# Urine metabolites of Swiss Webster mice mono-colonized with Clostridium sporogenes versus germ-free mice

Germ-free male Swiss Webster mice were colonized with a single gut bacterium, Clostridium sporogenes, and their urine was collected four weeks later and compared with germ-free controls. C. sporogenes ferments amino acids by Stickland reactions and reduces aromatic amino acids, converting phenylalanine to phenylpropionic acid, which the host can conjugate with glycine. Urine was profiled by reversed-phase LC-MS in negative mode against a library of authentic standards.

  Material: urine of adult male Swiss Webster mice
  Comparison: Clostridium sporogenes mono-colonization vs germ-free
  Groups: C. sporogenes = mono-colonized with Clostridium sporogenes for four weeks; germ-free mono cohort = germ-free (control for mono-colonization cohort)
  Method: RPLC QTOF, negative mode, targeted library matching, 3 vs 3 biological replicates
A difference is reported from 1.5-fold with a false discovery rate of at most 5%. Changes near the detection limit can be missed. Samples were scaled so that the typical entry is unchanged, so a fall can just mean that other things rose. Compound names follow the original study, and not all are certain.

Of 84 compounds tested, 5 were higher and 17 lower in “C. sporogenes” than in “germ-free mono cohort”.

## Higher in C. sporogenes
3-Phenylpropionylglycine: 150x, 3/3 agree; Cinnamoylglycine: 130x, 3/3 agree; 5-Aminopentanoic acid or Betaine: 40x, 3/3 agree; Hippuric acid: 23x, 3/3 agree; 4-Hydroxybenzoic acid: 13x, 3/3 agree.

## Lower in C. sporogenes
Homovanillic acid sulfate: 35x, 3/3 agree; 3-Hydroxyisovaleric acid: 16x, 3/3 agree; Imidazoleacetic acid: 8.9x, 3/3 agree; Suberic acid: 5.7x, 3/3 agree; N-Acetylglutamine: 4.5x, 3/3 agree; Creatine: 4.4x, 3/3 agree; Lysine: 3.9x, 3/3 agree; beta-Alanine: 3.5x, 3/3 agree; Orotic acid: 3x, 3/3 agree.
2-Hydroxy-3-methylpentanoic acid or 2-Hydroxy-4-methylpentanoic acid: 2.6x, 3/3 agree; Pantothenic acid: 2.5x, 3/3 agree; Uracil: 2.2x, 3/3 agree; Isovalerylglycine: 2.2x, 3/3 agree; Indolelactic acid: 2.2x, 3/3 agree; Gulonic acid gamma-lactone: 1.9x, 3/3 agree; Pyroglutamic acid: 1.8x, 3/3 agree; N-Formylmethionine: 1.7x, 3/3 agree.

3-Phenylpropionylglycine and cinnamoylglycine rise well over a hundredfold, in keeping with reductive phenylalanine metabolism by C. sporogenes followed by host glycine conjugation; hippuric acid also rises. Homovanillic acid sulfate and 3-hydroxyisovaleric acid show the largest decreases.